Steap4 (Metalloreductase STEAP4) in Mus musculus

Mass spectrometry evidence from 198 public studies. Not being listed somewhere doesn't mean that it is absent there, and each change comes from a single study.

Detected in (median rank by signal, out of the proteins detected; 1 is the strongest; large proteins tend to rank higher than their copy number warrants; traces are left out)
subcutaneous adipose tissue | rank 420 of 6200 (2 studies, 410 to 430)
gonadal white adipocytes | rank 550 of 7600 (1 study)
visceral adipose tissue | rank 530 of 6300 (2 studies, 440 to 630)
gonadal adipose tissue | rank 560 of 6400 (1 study)
subcutaneous white adipose tissue | rank 590 of 6100 (3 studies, 300 to 760)
adipose tissue | rank 710 of 6500 (1 study)
brown adipose tissue | rank 810 of 4300 (11 studies, middle half 700 to 950)
gonadal white adipose tissue | rank 410 of 1000 (1 study)
epididymal white adipose tissue | rank 900 of 4800 (5 studies, 390 to 990)
primary hepatocytes | rank 1100 of 4900 (2 studies, 1100 to 1200)
tendon | rank 1200 of 3600 (1 study)
liver | rank 1400 of 4800 (86 studies, middle half 1100 to 1800)
hepatocytes | rank 1700 of 6600 (3 studies, 510 to 2000)
liver endothelial cells | rank 1400 of 4100 (1 study)
soleus muscle | rank 1500 of 4800 (5 studies, 1200 to 2200)
paw skin | rank 1900 of 6900 (2 studies, 1100 to 2700)
skin | rank 1700 of 5400 (2 studies, 1500 to 2000)
sciatic nerve | rank 2000 of 6700 (4 studies, 1500 to 2500)
aortic arch | rank 1000 of 1700 (1 study)
aorta | rank 1600 of 4400 (3 studies, 1000 to 2400)
superior mesenteric artery | rank 1200 of 2400 (1 study)
quadriceps muscle | rank 1500 of 3100 (3 studies, 1100 to 2300)
thoracic aorta | rank 2400 of 7900 (1 study)
left atrium | rank 2000 of 5300 (2 studies, 1200 to 2800)
liver-recruited macrophages | rank 1900 of 4600 (1 study)
cortical cultures (Mus musculus with Human alphaherpesvirus 1) | rank 1800 of 4100 (1 study)
heart left ventricle | rank 2000 of 5000 (3 studies, 1900 to 2300)
left ventricle | rank 2100 of 4900 (4 studies, 1100 to 2600)
lung neutrophils | rank 1900 of 4000 (2 studies, 1500 to 2300)
right atrium | rank 2300 of 5500 (2 studies, 1400 to 3100)
diaphragm | rank 2400 of 6100 (1 study)
colon | rank 2800 of 8200 (2 studies, 730 to 4900)
heart | rank 2200 of 4800 (16 studies, middle half 1900 to 2500)
aortic root | rank 1600 of 2400 (1 study)
liver sinusoidal endothelial cells | rank 2600 of 6500 (1 study)
cardiomyocytes | rank 2000 of 3900 (2 studies, 1100 to 3000)
cortical cultures | rank 2100 of 4200 (1 study)
lung fibroblasts | rank 2800 of 7100 (1 study)
gastrocnemius muscle | rank 2100 of 3800 (4 studies, 1200 to 2400)
right ventricle | rank 2400 of 4900 (3 studies, 970 to 2400)
tibialis anterior muscle | rank 1800 of 3000 (1 study)
skeletal muscle | rank 2100 of 3800 (9 studies, middle half 1700 to 2500)
osteoclasts | rank 2100 of 3500 (1 study)
peripheral nerve | rank 1900 of 2900 (1 study)
submandibular gland | rank 2300 of 3900 (1 study)
pancreas | rank 3400 of 7400 (2 studies, 3000 to 3800)
glomeruli | rank 3900 of 9700 (1 study)
dorsal root ganglion | rank 3800 of 8800 (2 studies, 3500 to 4000)
sublingual gland | rank 2600 of 3900 (1 study)
cortico-hippocampal neurons | rank 2700 of 4000 (1 study)
bone marrow | rank 3800 of 7600 (2 studies, 3600 to 3900)
thymus | rank 3900 of 7900 (2 studies, 3000 to 4800)
lung | rank 4100 of 7900 (5 studies, 2800 to 5000)
kidney | rank 4900 of 11000 (1 study)
ovary | rank 4600 of 7900 (1 study)
mammary xenograft tumor (Homo sapiens with Mus musculus) | rank 4800 of 8300 (1 study)
colon epithelial cells | rank 5300 of 7700 (1 study)

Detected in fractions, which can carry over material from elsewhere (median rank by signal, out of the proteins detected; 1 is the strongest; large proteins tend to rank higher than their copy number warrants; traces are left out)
adipocytes, extracellular vesicles | rank 230 of 1800 (1 study)
liver, extracellular matrix | rank 310 of 2800 (1 study)
brown adipocytes, mitochondria | rank 560 of 3200 (1 study)
liver, cytoplasm | rank 1200 of 6600 (1 study)
heart, membranes | rank 1200 of 4900 (1 study)
brown adipose tissue, mitochondria | rank 1200 of 4300 (1 study)
gonadal white adipocytes, culture medium | rank 1700 of 6900 (1 study)

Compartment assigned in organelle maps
plasma membrane | liver

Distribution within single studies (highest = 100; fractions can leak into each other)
liver 100, kidney 11, brain 8
liver 100, kidney 17, brain 12
gonadal adipose tissue 100, subcutaneous white adipose tissue 67, liver 15, skeletal muscle 11, down to lung 5
paw skin 100, sciatic nerve 36, dorsal root ganglion 18
fractions of 4T1 cells: small extracellular vesicles 100, large extracellular vesicles 89, 2800 g pellet 34, blebbisomes 8

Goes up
TLR9 ligand added vs none, in wild-type B cells stimulated with anti-IgM and anti-CD40 [splenic CD23+ B cells from mice, purified and stimulated in vitro]: 22× (n=4)
TLR9 ligand added vs none, in Rock1 knockout B cells stimulated with anti-IgM and anti-CD40 [splenic CD23+ B cells from mice, purified and stimulated in vitro]: 20× (n=4)
DSS colitis vs untreated [FFPE colon tissue of mice]: quantified only in DSS (n=3)
DSS colitis day 10 vs healthy [decellularized extracellular matrix of colon from mice]: 3.2× (n=5)
DSS colitis day 38 vs healthy [decellularized extracellular matrix of colon from mice]: 2.3× (n=5)
wild-type C. rodentium-attached cells (6 dpi) vs uninfected [EpCAM+ colonic epithelial cells sorted from distal colon of C57BL/6 mice]: 3.6× (n=3)
CRM12 C. rodentium-attached cells (6 dpi) vs uninfected [EpCAM+ colonic epithelial cells sorted from distal colon of C57BL/6 mice]: 3× (n=3)
lysolecithin lesion at 14 dpi vs no injection [corpus callosum of mice]: quantified only in 14 dpi (n=5)
Atg16l1 knockout (tamoxifen) vs wild type (ethanol) [primary cortico-hippocampal neurons from Atg16l1flox:CAG-CreTmx mice cultured in vitro]: 4.2× (n=3)
oxaliplatin (50 uM, 48 h) vs vehicle [cultured dorsal root ganglion explants of adult wild-type mice]: 1.5× (n=4)
COX10 knockout vs wild type [gastrocnemius muscle of adult male mice]: 1.7× (n=3)
sepsis-associated acute kidney injury vs sepsis without kidney injury, both 24 h after LPS [kidney of adult male C57BL/6 mice]: 8.6× (n=6)
Apc/Smad4 intestinal cancer cachexia vs wild-type littermates, females [liver of C57BL/6N-background mice]: 1.8× (n=2)
Apc/Smad4 intestinal cancer cachexia vs wild-type littermates, males [liver of C57BL/6N-background mice]: 1.7× (n=2)
SEKI melanoma xenograft cachexia vs tumour-free controls, females [liver of BALB/c nude mice]: 1.5× (n=2)
SEKI melanoma xenograft cachexia vs tumour-free controls, males [liver of BALB/c nude mice]: 1.5× (n=2)
HPRT1 DsiRNA lipid nanoparticles vs no lipid nanoparticles, wild type [liver of mice]: 2.5× (n=3)
HPRT1 DsiRNA lipid nanoparticles vs no lipid nanoparticles, LDLR knockout [liver of mice]: 4.5× (n=3)
hepatocyte Tsc1 knockout with RagA GTP vs wild type [livers of adult female mice after 24 h fasting]: 1.4× (n=4)
high-fat diet with ethanol in drinking water vs untreated [peptidisc membrane protein library from liver of mice]: 2.4× (n=3)
p62 T352A knock-in vs p62 wild type, both with hepatocyte Atg7 knockout [cytoplasmic fraction of livers from 3-month-old C57BL/6 mice]: 2.1×
C26 tumour-bearing cachexia vs PBS control, both vehicle-treated [liver of adult male CD2F1 mice]: 6.5× (n=4)
bleomycin vs saline, in Vcan heterozygous mice [lung tissue of mice]: 2.2× (n=3)
bleomycin (21 days) vs PBS, in wild type [lung of adult C57BL/6J mice]: 1.4× (n=3)
24 h 2D culture of primary hepatocytes vs whole liver [primary hepatocytes isolated from liver of adult male C57BL/6NTac mice and 2D-cultured vs liver of adult male C57BL/6NTac mice]: 4.6× (n=8)

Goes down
obese vs lean mice, ultracentrifugation-isolated AdEVs [adipocyte-derived extracellular vesicles from epididymal white adipose tissue of male C57BL/6J mice, isolated by ultracentrifugation]: 1.6× (n=4)
leukemia with homozygous mutant IL7R vs control pro/pre-B cells [sorted CD45-intermediate B220-intermediate IgM-negative pro- and pre-B cell precursors from bone marrow of mice]: quantified only in control pro/pre-B (n=3)
cold (6 °C) for 24 h vs thermoneutrality (30 °C) [crude mitochondrial fraction from brown adipose tissue of adult mice]: 1.6× (n=3)
cold (6 °C) for 3 days vs thermoneutrality (30 °C) [crude mitochondrial fraction from brown adipose tissue of adult mice]: 1.8× (n=3)
8 weeks high-fat diet vs 8 weeks regular chow [epididymal visceral white adipose tissue of mice]: 19× (n=5)
4 weeks high-fat diet then 4 weeks chow vs 8 weeks regular chow [epididymal visceral white adipose tissue of mice]: 13× (n=5)
heterozygous Chchd10 mutant knock-in vs wild type [heart tissue of mice]: 1.4× (n=4)
DEN-induced tumor vs saline-treated liver [mitochondria isolated from liver of adult C3H/HeJ mice]: 4.1× (n=8)
DEN-induced tumor vs nontumor tissue of DEN-treated mice [mitochondria isolated from liver of adult C3H/HeJ mice]: 2.6× (n=9)
hepatocyte Tsc1 knockout vs wild type [livers of adult female mice after 24 h fasting]: 1.3× (n=4)
Ndufs4 knockout vs non-targeting control [allograft tumors of mouse melanoma cells grown in C57BL/6 mice]: 1.4× (n=4)
cold (5 °C) vs thermoneutral (30 °C), 3 weeks [subcutaneous white adipose tissue of male C57BL/6J mice]: 2× (n=5)
high-fat diet vs control diet [visceral white adipose tissue of adult male C57BL/6 mice]: 2.2× (n=6)
high-fat diet in low responders vs control diet [visceral white adipose tissue of adult male C57BL/6 mice]: 1.6× (n=6)

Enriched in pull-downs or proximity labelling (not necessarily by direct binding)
TRF2 ChIP vs IgG ChIP [ChIP pull-downs of crosslinked chromatin from mouse liver]: 2.3× (n=4)

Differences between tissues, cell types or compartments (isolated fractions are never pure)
brain capillary fraction vs whole brain lysate [Mus musculus]: 1.8× higher (n=4)
dorsal spinal cord vs dorsal root ganglia [Mus musculus]: quantified only in DRG (n=6)
kidney vs brain [Mus musculus]: 1.4× higher (n=2)
kidney vs liver, ZT4 [Mus musculus nuclear extract]: 20× lower (n=3)
kidney vs liver, ZT7 [Mus musculus nuclear extract]: 24× lower (n=3)
kidney vs liver, ZT10 [Mus musculus nuclear extract]: quantified only in Liver ZT10 (n=3)
liver vs brain [Mus musculus]: 12× higher (n=2)
liver vs brain [Mus musculus]: 8.1× higher (n=2)
lung vs liver, ZT7 [Mus musculus nuclear extract]: 6× lower (n=3)
lung vs liver, ZT10 [Mus musculus nuclear extract]: 8.9× lower (n=3)
right atrium vs right ventricle [heart tissue of mice]: 1.6× lower (n=3)

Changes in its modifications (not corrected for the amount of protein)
K467 ubiquitination (K-GG remnant) (Q923B6): high-fat diet-induced obesity vs lean chow diet [epididymal white adipose tissue of male C57BL/6J mice]: 15× higher (n=3)
T12 phosphorylation (Q923B6): dexamethasone vs untreated, both unstimulated [mouse 3T3-L1 adipocytes differentiated in culture]: 3.2× lower (n=4)